SAUSA300_1011 Uncharacterized protein in Staphylococcus aureus

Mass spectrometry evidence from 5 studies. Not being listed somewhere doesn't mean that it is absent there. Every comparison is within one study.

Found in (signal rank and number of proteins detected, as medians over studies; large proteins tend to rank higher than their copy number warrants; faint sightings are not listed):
- cultured cells — no. 650 of 1500 (5 studies, 360 to 900)

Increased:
- 6 µM L15 (5 h) vs DMSO, in Staphylococcus aureus USA300 Lac (JE2) cells: 1.6x (n=4)
- 16 h vs 3 h of growth, in cells of Staphylococcus aureus USA300 LAC grown in TSB: 1.7x (n=4)
- growth on bovine serum vs growth on BHI, in Staphylococcus aureus JE2 (MRSA) cultures grown on agar: 1.5x (n=5)

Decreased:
- growth in milk vs growth on bovine serum, in Staphylococcus aureus JE2 (MRSA) cultures grown on agar: 1.8x (n=5)